## Ubiquitin thioesterase OTU1 (Yod1) in Mus musculus

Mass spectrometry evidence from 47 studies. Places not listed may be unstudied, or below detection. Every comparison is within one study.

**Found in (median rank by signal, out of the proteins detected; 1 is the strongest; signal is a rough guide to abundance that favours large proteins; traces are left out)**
- reticulocytes — #740 of 2000 (1 study)
- saliva — #990 of 2700 (1 study)
- corpus callosum — #1400 of 4500 (1 study)
- paw skin — #2400 of 6900 (2 studies, 2300 to 2600)
- forearm bone — #2600 of 6400 (1 study)
- pelvis — #2600 of 6100 (1 study)
- spleen — #3300 of 7500 (3 studies, 2500 to 4300)
- femur — #3000 of 6200 (1 study)
- bone marrow — #3400 of 7600 (2 studies, 2400 to 4400)
- heart left ventricle — #3000 of 5100 (1 study)
- testis — #3900 of 8400 (1 study)
- heart — #3500 of 5900 (1 study)
- E0771 cells — #3700 of 6000 (1 study)
- lung — #4000 of 7000 (5 studies, 2500 to 5700)
- striatum — #4600 of 8800 (1 study)
- blood myeloid cells — #3800 of 6000 (1 study)
- neuroblastoma tumor — #4500 of 8200 (2 studies, 3800 to 5300)
- hippocampus — #4200 of 6400 (2 studies, 3700 to 4600)
- liver — #4900 of 7400 (9 studies, middle half 4100 to 5400)
- brain — #5000 of 7600 (5 studies, 3800 to 6100)
- cerebral cortex — #4900 of 7200 (3 studies, 4300 to 5200)
- round spermatids — #4900 of 7000 (1 study)
- thalamus — #6000 of 8800 (1 study)
- kidney — #7000 of 11000 (1 study)

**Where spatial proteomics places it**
- cytoplasm — liver

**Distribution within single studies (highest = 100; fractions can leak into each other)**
- spleen 100, bone marrow 95, stomach 50, lung 47, down to liver 31
- paw skin 100, sciatic nerve 21

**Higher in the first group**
- primary B cells from mouse lymph nodes | activated vs naive | quantified only in Activated control (n=3)
- membrane fraction of bone marrow cells from INR leukemic mice cultured ex vivo | methyl beta-cyclodextrin (24 h) vs vehicle | 1.6-fold (n=3)
- primary CD4+ T cells from mice transduced with an empty vector | CD3/CD28 activation for 24 h vs non-stimulated, empty vector | 1.8-fold (n=4)
- primary CD4+ T cells from mice transduced with an empty vector | CD3/CD28 activation for 48 h vs non-stimulated, empty vector | 1.8-fold (n=4)
- mouse MIN6 pancreatic beta-cells | Tmed6 knockdown vs control | 1.5-fold (n=4)
- back skin of adult mice | cligosiban vs vehicle gel, both with imiquimod | 1.6-fold (n=6)
- subcutaneous white adipose tissue of male C57BL/6J mice | cold (5 °C) vs thermoneutral (30 °C), 3 weeks | 1.8-fold (n=5)

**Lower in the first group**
- corpus callosum of mice | lysolecithin lesion at 7 dpi vs no injection | quantified only in 0 dpi control (n=4)
- corpus callosum of mice | lysolecithin lesion at 14 dpi vs no injection | quantified only in 0 dpi control (n=5)
- livers of adult female mice after 24 h fasting | hepatocyte Tsc1 knockout vs wild type | 1.3-fold (n=4)
- livers of adult female mice after 24 h fasting | hepatocyte Tsc1 knockout with RagA GTP vs wild type | 1.7-fold (n=4)
- lung tissue of mice | bleomycin-induced fibrosis at day 28 vs healthy day 0 | 1.8-fold (n=4)

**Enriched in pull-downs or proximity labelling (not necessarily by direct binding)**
- biotin-phenol proximity-labeled streptavidin pull-downs from AAV-infected primary mouse cortical neurons | APEX2-CDK3 proximity labeling vs control AAV | 4-fold (n=3)

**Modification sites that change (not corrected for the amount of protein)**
- S125 phosphorylation (Q8CB27): cortex of 4-6 week-old mice | TrkC D240A;D242A knock-in vs wild type | 1.3-fold higher (n=4)